**HSDL2 – Hydroxysteroid dehydrogenase-like protein 2, Bos taurus**

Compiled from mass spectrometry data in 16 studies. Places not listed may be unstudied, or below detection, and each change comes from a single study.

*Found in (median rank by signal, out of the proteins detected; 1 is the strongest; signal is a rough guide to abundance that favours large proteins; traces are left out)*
- kidney; rank 140 of 5200 (1 study)
- sperm; rank 340 of 1700 (3 studies, 260 to 350)
- liver; rank 350 of 720 (1 study)
- arcuate nucleus; rank 1200 of 4300 (1 study)
- rumen epithelium; rank 1200 of 3000 (1 study)
- myoblasts; rank 1500 of 4800 (1 study)
- testis; rank 1500 of 4400 (1 study)
- granulosa cells; rank 1500 of 4100 (1 study)
- endometrial epithelial cells; rank 1000 of 1700 (1 study)
- anterior pituitary; rank 1700 of 3800 (1 study)
- cumulus cells; rank 1400 of 2100 (1 study)
- submandibular gland; rank 2000 of 3100 (1 study)
- MDBK cells (Bos taurus with Caprine alphaherpesvirus 1); rank 2200 of 3100 (1 study)

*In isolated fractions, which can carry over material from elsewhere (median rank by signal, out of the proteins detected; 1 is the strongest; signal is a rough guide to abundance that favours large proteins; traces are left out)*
- heart, mitochondria; rank 230 of 3500 (1 study)

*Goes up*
- conventional differentiation medium vs undifferentiated myoblasts in myoblast medium [primary bovine myoblast lines derived from skeletal muscle and expanded in culture]: 1.7x (n=2)